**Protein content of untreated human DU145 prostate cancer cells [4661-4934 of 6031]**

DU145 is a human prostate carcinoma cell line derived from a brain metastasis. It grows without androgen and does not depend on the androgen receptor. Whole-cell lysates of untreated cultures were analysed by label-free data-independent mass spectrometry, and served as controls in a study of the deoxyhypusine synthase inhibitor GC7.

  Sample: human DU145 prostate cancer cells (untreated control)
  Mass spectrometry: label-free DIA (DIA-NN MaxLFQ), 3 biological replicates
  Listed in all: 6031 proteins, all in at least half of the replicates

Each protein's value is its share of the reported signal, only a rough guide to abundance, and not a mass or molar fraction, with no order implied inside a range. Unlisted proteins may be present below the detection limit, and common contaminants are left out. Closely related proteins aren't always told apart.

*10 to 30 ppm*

| symbol | accession | protein |
| --- | --- | --- |
| ACAD10 | Q6JQN1 | Acyl-CoA dehydrogenase family member 10 |
| ACADS | P16219 | Short-chain specific acyl-CoA dehydrogenase, mitochondrial |
| ACD | Q96AP0 | Adrenocortical dysplasia protein homolog |
| ACSF3 | Q4G176 | Malonate--CoA ligase ACSF3, mitochondrial |
| ADD3 | Q9UEY8 | Gamma-adducin |
| AGO1 | Q9UL18 | Protein argonaute-1 |
| AGTPBP1 | Q9UPW5 | Cytosolic carboxypeptidase 1 |
| AIRIM | Q9NX04 | AFG2-interacting ribosome maturation factor |
| ALKBH4 | Q9NXW9 | Alpha-ketoglutarate-dependent dioxygenase alkB homolog 4 |
| AMACR | Q9UHK6 | Alpha-methylacyl-CoA racemase |
| ANKMY2 | Q8IV38 | Ankyrin repeat and MYND domain-containing protein 2 |
| ANKRD52 | Q8NB46 | Serine/threonine-protein phosphatase 6 regulatory ankyrin repeat subunit C |
| ANKZF1 | Q9H8Y5 | tRNA endonuclease ANKZF1 |
| AP3S2 | P59780 | AP-3 complex subunit sigma-2 |
| APIP | Q96GX9 | Methylthioribulose-1-phosphate dehydratase |
| APOL2 | Q9BQE5 | Apolipoprotein L2 |
| ARAF | P10398 | Serine/threonine-protein kinase A-Raf |
| ARHGEF16 | Q5VV41 | Rho guanine nucleotide exchange factor 16 |
| ARL5B | Q96KC2 | ADP-ribosylation factor-like protein 5B |
| ARNT | P27540 | Aryl hydrocarbon receptor nuclear translocator |
| ASB3 | Q9Y575 | Ankyrin repeat and SOCS box protein 3 |
| ASCC1 | Q8N9N2 | Activating signal cointegrator 1 complex subunit 1 |
| ASF1B | Q9NVP2 | Histone chaperone ASF1B |
| ATG2B | Q96BY7 | Autophagy-related protein 2 homolog B |
| ATOX1 | O00244 | Copper transport protein ATOX1 |
| ATP11A | P98196 | Phospholipid-transporting ATPase IH |
| B3GLCT | Q6Y288 | Beta-1,3-glucosyltransferase |
| B4GALT7 | Q9UBV7 | Beta-1,4-galactosyltransferase 7 |
| BAG1 | Q99933 | BAG family molecular chaperone regulator 1 |
| BCKDHA | P12694 | 2-oxoisovalerate dehydrogenase subunit alpha, mitochondrial |
| BLTP3A | Q6BDS2 | Bridge-like lipid transfer protein family member 3A |
| BMP2K | Q9NSY1 | BMP-2-inducible protein kinase |
| BRD4 | O60885 | Bromodomain-containing protein 4 |
| BRMS1L | Q5PSV4 | Breast cancer metastasis-suppressor 1-like protein |
| C19orf47 | Q8N9M1 | Uncharacterized protein C19orf47 |
| C7orf25 | Q9BPX7 | UPF0415 protein C7orf25 |
| C8orf82 | Q6P1X6 | UPF0598 protein C8orf82 |
| CACTIN | Q8WUQ7 | Splicing factor Cactin |
| CAMK2G | Q13555 | Calcium/calmodulin-dependent protein kinase type II subunit gamma |
| CASC3 | O15234 | Protein CASC3 |
| CD99L2 | Q8TCZ2 | CD99 antigen-like protein 2 |
| CDC42EP1 | Q00587 | Cdc42 effector protein 1 |
| CDC45 | O75419 | Cell division control protein 45 homolog |
| CDIPT | O14735 | CDP-diacylglycerol--inositol 3-phosphatidyltransferase |
| CENPB | P07199 | Major centromere autoantigen B |
| CENPM | Q9NSP4 | Centromere protein M |
| CEP170B | Q9Y4F5 | Centrosomal protein of 170 kDa protein B |
| CHCHD2 | Q9Y6H1 | Coiled-coil-helix-coiled-coil-helix domain-containing protein 2 |
| CHCHD5 | Q9BSY4 | Coiled-coil-helix-coiled-coil-helix domain-containing protein 5 |
| CHD3 | Q12873 | Chromodomain-helicase-DNA-binding protein 3 |
| CHMP2B | Q9UQN3 | Charged multivesicular body protein 2b |
| CHST3 | Q7LGC8 | Carbohydrate sulfotransferase 3 |
| CHTF18 | Q8WVB6 | Chromosome transmission fidelity protein 18 homolog |
| CMSS1 | Q9BQ75 | Protein CMSS1 |
| CNPY3 | Q9BT09 | Protein canopy homolog 3 |
| COG2 | Q14746 | Conserved oligomeric Golgi complex subunit 2 |
| COL6A3 | P12111 | Collagen alpha-3(VI) chain |
| COMMD5 | Q9GZQ3 | COMM domain-containing protein 5 |
| CORO1A | P31146 | Coronin-1A |
| CYP2S1 | Q96SQ9 | Cytochrome P450 2S1 |
| CYTH4 | Q9UIA0 | Cytohesin-4 |
| DBT | P11182 | Lipoamide acyltransferase component of branched-chain alpha-keto acid dehydrogenase complex, mitochondrial |
| DHRSX | Q8N5I4 | Polyprenol dehydrogenase |
| DHX33 | Q9H6R0 | ATP-dependent RNA helicase DHX33 |
| DIP2B | Q9P265 | Disco-interacting protein 2 homolog B |
| DNAAF2 | Q9NVR5 | Protein kintoun |
| DNAJB2 | P25686 | DnaJ homolog subfamily B member 2 |
| DOP1B | Q9Y3R5 | Protein DOP1B |
| DPAGT1 | Q9H3H5 | UDP-N-acetylglucosamine--dolichyl-phosphate N-acetylglucosaminephosphotransferase |
| DPH2 | Q9BQC3 | 2-(3-amino-3-carboxypropyl)histidine synthase subunit 2 |
| DROSHA | Q9NRR4 | Ribonuclease 3 |
| DTNB/DTNA | O60941 | Dystrobrevin beta |
| DVL2 | O14641 | Segment polarity protein dishevelled homolog DVL-2 |
| DYNLL2 | Q96FJ2 | Dynein light chain 2, cytoplasmic |
| EFR3A | Q14156 | Protein EFR3 homolog A |
| EHBP1 | Q8NDI1 | EH domain-binding protein 1 |
| ELOA | Q14241 | Elongin-A |
| ELP4 | Q96EB1 | Elongator complex protein 4 |
| EPPK1 | P58107 | Epiplakin |
| ERCC1 | P07992 | DNA excision repair protein ERCC-1 |
| ESRRA | P11474 | Steroid hormone receptor ERR1 |
| EXOG | Q9Y2C4 | Nuclease EXOG, mitochondrial |
| FAM120B | Q96EK7 | Constitutive coactivator of peroxisome proliferator-activated receptor gamma |
| FAM120C | Q9NX05 | Constitutive coactivator of PPAR-gamma-like protein 2 |
| FAM20B | O75063 | Glycosaminoglycan xylosylkinase |
| FASTKD5 | Q7L8L6 | FAST kinase domain-containing protein 5, mitochondrial |
| FBXO9 | Q9UK97 | F-box only protein 9 |
| FHIP2B | Q86V87 | FHF complex subunit HOOK-interacting protein 2B |
| FITM2 | Q8N6M3 | Acyl-coenzyme A diphosphatase FITM2 |
| FOXK2 | Q01167 | Forkhead box protein K2 |
| FUCA1 | P04066 | Tissue alpha-L-fucosidase |
| GATC | O43716 | Glutamyl-tRNA(Gln) amidotransferase subunit C, mitochondrial |
| GCC2 | Q8IWJ2 | GRIP and coiled-coil domain-containing protein 2 |
| GCDH | Q92947 | Glutaryl-CoA dehydrogenase, mitochondrial |
| GDAP2 | Q9NXN4 | Ganglioside-induced differentiation-associated protein 2 |
| GEMIN6 | Q8WXD5 | Gem-associated protein 6 |
| GGA1 | Q9UJY5 | ADP-ribosylation factor-binding protein GGA1 |
| GID8 | Q9NWU2 | Glucose-induced degradation protein 8 homolog |
| GJC1 | P36383 | Gap junction gamma-1 protein |
| GLTP | Q9NZD2 | Glycolipid transfer protein |
| GPAT4 | Q86UL3 | Glycerol-3-phosphate acyltransferase 4 |
| GPATCH8 | Q9UKJ3 | G patch domain-containing protein 8 |
| GPT2 | Q8TD30 | Alanine aminotransferase 2 |
| GTF2A2 | P52657 | Transcription initiation factor IIA subunit 2 |
| HEATR5B | Q9P2D3 | HEAT repeat-containing protein 5B |
| HEBP2 | Q9Y5Z4 | Heme-binding protein 2 |
| HIP1 | O00291 | Huntingtin-interacting protein 1 |
| HPDL | Q96IR7 | 4-hydroxyphenylpyruvate dioxygenase-like protein |
| HPS3 | Q969F9 | BLOC-2 complex member HPS3 |
| HPS6 | Q86YV9 | BLOC-2 complex member HPS6 |
| HTRA1 | Q92743 | Serine protease HTRA1 |
| IBA57 | Q5T440 | Iron-sulfur cluster assembly factor IBA57, mitochondrial |
| IFIT5 | Q13325 | Interferon-induced protein with tetratricopeptide repeats 5 |
| IFRD1 | O00458 | Interferon-related developmental regulator 1 |
| IGSF8 | Q969P0 | Immunoglobulin superfamily member 8 |
| INCENP | Q9NQS7 | Inner centromere protein |
| INPP5K | Q9BT40 | Inositol polyphosphate 5-phosphatase K |
| INTS10 | Q9NVR2 | Integrator complex subunit 10 |
| INTS6 | Q9UL03 | Integrator complex subunit 6 |
| ITFG1 | Q8TB96 | T-cell immunomodulatory protein |
| KCTD3 | Q9Y597 | BTB/POZ domain-containing protein KCTD3 |
| KIAA1671 | Q9BY89 | Uncharacterized protein KIAA1671 |
| KIF1C | O43896 | Kinesin-like protein KIF1C |
| KIF3A | Q9Y496 | Kinesin-like protein KIF3A |
| KIFC3 | Q9BVG8 | Kinesin-like protein KIFC3 |
| LMBRD2 | Q68DH5 | G-protein coupled receptor-associated protein LMBRD2 |
| LONP2 | Q86WA8 | Lon protease homolog 2, peroxisomal |
| LRCH1 | Q9Y2L9 | Leucine-rich repeat and calponin homology domain-containing protein 1 |
| LRRC1 | Q9BTT6 | Leucine-rich repeat-containing protein 1 |
| LRRC8C | Q8TDW0 | Volume-regulated anion channel subunit LRRC8C |
| LRRC8E | Q6NSJ5 | Volume-regulated anion channel subunit LRRC8E |
| LRSAM1 | Q6UWE0 | E3 ubiquitin-protein ligase LRSAM1 |
| LZTR1 | Q8N653 | Leucine-zipper-like transcriptional regulator 1 |
| MALT1 | Q9UDY8 | Mucosa-associated lymphoid tissue lymphoma translocation protein 1 |
| MAP2K7 | O14733 | Dual specificity mitogen-activated protein kinase kinase 7 |
| MAP3K4 | Q9Y6R4 | Mitogen-activated protein kinase kinase kinase 4 |
| MAP4K4 | O95819 | Mitogen-activated protein kinase kinase kinase kinase 4 |
| MCAT | Q8IVS2 | Malonyl-CoA-acyl carrier protein transacylase, mitochondrial |
| ME3 | Q16798 | NADP-dependent malic enzyme, mitochondrial |
| MECR | Q9BV79 | Enoyl-[acyl-carrier-protein] reductase, mitochondrial |
| Mgu | P10746 | Uroporphyrinogen-III synthase |
| MICU1 | Q9BPX6 | Calcium uptake protein 1, mitochondrial |
| MID1 | O15344 | E3 ubiquitin-protein ligase Midline-1 |
| MIOS | Q9NXC5 | GATOR2 complex protein MIOS |
| MMADHC | Q9H3L0 | Cobalamin trafficking protein CblD |
| MOCOS | Q96EN8 | Molybdenum cofactor sulfurase |
| MORC2 | Q9Y6X9 | ATPase MORC2 |
| MPHOSPH8 | Q99549 | M-phase phosphoprotein 8 |
| MRPL20 | Q9BYC9 | Large ribosomal subunit protein bL20m |
| MRPS10 | P82664 | Small ribosomal subunit protein uS10m |
| MRPS14 | O60783 | Small ribosomal subunit protein uS14m |
| MRPS6 | P82932 | Small ribosomal subunit protein bS6m |
| MRTFB | Q9ULH7 | Myocardin-related transcription factor B |
| MT-ND2 | P03891 | NADH-ubiquinone oxidoreductase chain 2 |
| MTARC2 | Q969Z3 | Mitochondrial amidoxime reducing component 2 |
| MTERF3 | Q96E29 | Transcription termination factor 3, mitochondrial |
| MTFR1 | Q15390 | Mitochondrial fission regulator 1 |
| MTHFSD | Q2M296 | Methenyltetrahydrofolate synthase domain-containing protein |
| MTMR14 | Q8NCE2 | Phosphatidylinositol-3,5-bisphosphate 3-phosphatase MTMR14 |
| MTMR9 | Q96QG7 | Myotubularin-related protein 9 |
| MYO18A | Q92614 | Unconventional myosin-XVIIIa |
| MYO6 | Q9UM54 | Unconventional myosin-VI |
| NDRG1 | Q92597 | Protein NDRG1 |
| NEXN | Q0ZGT2 | Nexilin |
| NKIRAS2 | Q9NYR9 | NF-kappa-B inhibitor-interacting Ras-like protein 2 |
| NT5DC2 | Q9H857 | 5'-nucleotidase domain-containing protein 2 |
| NUDT9 | Q9BW91 | ADP-ribose pyrophosphatase, mitochondrial |
| NUP42 | O15504 | Nucleoporin NUP42 |
| OSBPL1A | Q9BXW6 | Oxysterol-binding protein-related protein 1 |
| PAPOLG | Q9BWT3 | Poly(A) polymerase gamma |
| PARP14 | Q460N5 | Protein mono-ADP-ribosyltransferase PARP14 |
| PARP2 | Q9UGN5 | Poly [ADP-ribose] polymerase 2 |
| PBRM1 | Q86U86 | Protein polybromo-1 |
| PDZD11 | Q5EBL8 | PDZ domain-containing protein 11 |
| PHLDB1 | Q86UU1 | Pleckstrin homology-like domain family B member 1 |
| PITPNC1 | Q9UKF7 | Cytoplasmic phosphatidylinositol transfer protein 1 |
| PKMYT1 | Q99640 | Membrane-associated tyrosine- and threonine-specific cdc2-inhibitory kinase |
| PNISR | Q8TF01 | Arginine/serine-rich protein PNISR |
| POLB | P06746 | DNA polymerase beta |
| POLR3D | P05423 | DNA-directed RNA polymerase III subunit RPC4 |
| POU2F1 | P14859 | POU domain, class 2, transcription factor 1 |
| PPP6R1 | Q9UPN7 | Serine/threonine-protein phosphatase 6 regulatory subunit 1 |
| PPP6R2 | O75170 | Serine/threonine-protein phosphatase 6 regulatory subunit 2 |
| PSMG4 | Q5JS54 | Proteasome assembly chaperone 4 |
| PTGR2 | Q8N8N7 | Prostaglandin reductase 2 |
| PTPN3 | P26045 | Tyrosine-protein phosphatase non-receptor type 3 |
| PTPRG | P23470 | Receptor-type tyrosine-protein phosphatase gamma |
| RAB4B | P61018 | Ras-related protein Rab-4B |
| RABL2A/RABL2B | Q9UBK7 | Rab-like protein 2A |
| RAD18 | Q9NS91 | E3 ubiquitin-protein ligase RAD18 |
| RARS2 | Q5T160 | Probable arginine--tRNA ligase, mitochondrial |
| RBBP6 | Q7Z6E9 | E3 ubiquitin-protein ligase RBBP6 |
| RBKS | Q9H477 | Ribokinase |
| RBM15B | Q8NDT2 | Putative RNA-binding protein 15B |
| RDH10 | Q8IZV5 | Retinol dehydrogenase 10 |
| RGPD5 | Q99666 | RANBP2-like and GRIP domain-containing protein 5/6 |
| RIC8B | Q9NVN3 | Chaperone Ric-8B |
| RNF126 | Q9BV68 | E3 ubiquitin-protein ligase RNF126 |
| RNF169 | Q8NCN4 | E3 ubiquitin-protein ligase RNF169 |
| RNF34 | Q969K3 | E3 ubiquitin-protein ligase RNF34 |
| RREB1 | Q92766 | Ras-responsive element-binding protein 1 |
| RRP8 | O43159 | Ribosomal RNA-processing protein 8 |
| RTN4IP1 | Q8WWV3 | NAD(P)H oxidoreductase RTN4IP1, mitochondrial |
| RXRA/RXRB | P19793 | Retinoic acid receptor RXR-alpha |
| SCPEP1 | Q9HB40 | Retinoid-inducible serine carboxypeptidase |
| SCRN3 | Q0VDG4 | Secernin-3 |
| SCYL3 | Q8IZE3 | Protein-associating with the carboxyl-terminal domain of ezrin |
| SDE2 | Q6IQ49 | Splicing regulator SDE2 |
| SDR39U1 | Q9NRG7 | Epimerase family protein SDR39U1 |
| SECISBP2L | Q93073 | Selenocysteine insertion sequence-binding protein 2-like |
| SEPTIN3 | Q9UH03 | Neuronal-specific septin-3 |
| SETDB1 | Q15047 | Histone-lysine N-methyltransferase SETDB1 |
| SH2D4A | Q9H788 | SH2 domain-containing protein 4A |
| SH2D5 | Q6ZV89 | SH2 domain-containing protein 5 |
| SH3BP4 | Q9P0V3 | SH3 domain-binding protein 4 |
| SLC12A7 | Q9Y666 | Solute carrier family 12 member 7 |
| SMAD2 | Q15796 | Mothers against decapentaplegic homolog 2 |
| SMIM7 | Q9BQ49 | Small integral membrane protein 7 |
| SNIP1 | Q8TAD8 | Smad nuclear-interacting protein 1 |
| SNX24 | Q9Y343 | Sorting nexin-24 |
| SOS1 | Q07889 | Son of sevenless homolog 1 |
| SPECC1 | Q5M775 | Cytospin-B |
| SPEN | Q96T58 | Msx2-interacting protein |
| SPG21 | Q9NZD8 | Maspardin |
| SPIN1 | Q9Y657 | Spindlin-1 |
| SPTBN2 | O15020 | Spectrin beta chain, non-erythrocytic 2 |
| SRC | P12931 | Proto-oncogene tyrosine-protein kinase Src |
| STARD7 | Q9NQZ5 | StAR-related lipid transfer protein 7, mitochondrial |
| STEAP1B/STEAP1 | Q6NZ63 | STEAP family member 1B |
| STRIP2 | Q9ULQ0 | Striatin-interacting protein 2 |
| STX8 | Q9UNK0 | Syntaxin-8 |
| STXBP4 | Q6ZWJ1 | Syntaxin-binding protein 4 |
| SUZ12 | Q15022 | Polycomb protein SUZ12 |
| SYNE1 | Q8NF91 | Nesprin-1 |
| TAF7 | Q15545 | Transcription initiation factor TFIID subunit 7 |
| TANC2 | Q9HCD6 | Protein TANC2 |
| TARBP1 | Q13395 | tRNA (guanosine(18)-2'-O)-methyltransferase TARBP1 |
| TBC1D2 | Q9BYX2 | TBC1 domain family member 2A |
| TBC1D24 | Q9ULP9 | TBC1 domain family member 24 |
| TBPL1 | P62380 | TATA box-binding protein-like 1 |
| TENT2 | Q6PIY7 | Poly(A) RNA polymerase GLD2 |
| TGFBRAP1 | Q8WUH2 | Transforming growth factor-beta receptor-associated protein 1 |
| THUMPD1 | Q9NXG2 | THUMP domain-containing protein 1 |
| TIMM10 | P62072 | Mitochondrial import inner membrane translocase subunit Tim10 |
| TLE3 | Q04726 | Transducin-like enhancer protein 3 |
| TMEM128 | Q5BJH2 | Transmembrane protein 128 |
| TMEM164 | Q5U3C3 | Transmembrane protein 164 |
| TMEM168 | Q9H0V1 | Transmembrane protein 168 |
| TOP2B | Q02880 | DNA topoisomerase 2-beta |
| TRAPPC12 | Q8WVT3 | Trafficking protein particle complex subunit 12 |
| TRAPPC8 | Q9Y2L5 | Trafficking protein particle complex subunit 8 |
| TRIM27 | P14373 | Zinc finger protein RFP |
| TRIOBP | Q9H2D6 | TRIO and F-actin-binding protein |
| TSEN54 | Q7Z6J9 | tRNA-splicing endonuclease subunit Sen54 |
| TUBA8 | Q9NY65 | Tubulin alpha-8 chain |
| TUT1 | Q9H6E5 | Speckle targeted PIP5K1A-regulated poly(A) polymerase |
| TYSND1 | Q2T9J0 | Peroxisomal leader peptide-processing protease |
| TYW1 | Q9NV66 | S-adenosyl-L-methionine-dependent tRNA 4-demethylwyosine synthase TYW1 |
| UACA | Q9BZF9 | Uveal autoantigen with coiled-coil domains and ankyrin repeats |
| UGGT2 | Q9NYU1 | UDP-glucose:glycoprotein glucosyltransferase 2 |
| USP13 | Q92995 | Ubiquitin carboxyl-terminal hydrolase 13 |
| VPS39 | Q96JC1 | Vam6/Vps39-like protein |
| WDR91 | A4D1P6 | WD repeat-containing protein 91 |
| WRN | Q14191 | Bifunctional 3'-5' exonuclease/ATP-dependent helicase WRN |
| WWC1 | Q8IX03 | Protein KIBRA |
| WWP2 | O00308 | NEDD4-like E3 ubiquitin-protein ligase WWP2 |
| YBEY | P58557 | Endoribonuclease YbeY |
| YIPF2 | Q9BWQ6 | Protein YIPF2 |
| YRDC | Q86U90 | Threonylcarbamoyl-AMP synthase |
| YTHDF1 | Q9BYJ9 | YTH domain-containing family protein 1 |
| ZBTB8OS | Q8IWT0 | Protein archease |
| ZFAND3 | Q9H8U3 | AN1-type zinc finger protein 3 |
| ZNF687 | Q8N1G0 | Zinc finger protein 687 |
| ZZEF1 | O43149 | Zinc finger ZZ-type and EF-hand domain-containing protein 1 |